## MRPL24 – KOW domain-containing protein, Gallus gallus

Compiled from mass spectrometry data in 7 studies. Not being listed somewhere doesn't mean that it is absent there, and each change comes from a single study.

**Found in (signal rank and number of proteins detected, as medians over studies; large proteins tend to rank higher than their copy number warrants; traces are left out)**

chondrogenic micromass culture [rank 1400 of 5900 (1 study)]
midbrain [rank 1600 of 5800 (1 study)]
liver [rank 1600 of 5300 (1 study)]
DT40 cells [rank 1900 of 5100 (2 studies, 1800 to 2100)]
brain [rank 3200 of 6300 (1 study)]

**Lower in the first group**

day 15 vs day 1 of chondrogenic culture [chondrogenic micromass cultures from chicken embryonic limb bud chondroprogenitor cells]: 1.7× (n=3)

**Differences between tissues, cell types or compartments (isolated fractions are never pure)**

migrasomes (trypsin) vs cell body [Gallus gallus embryo cells]: 1.8× higher (n=2)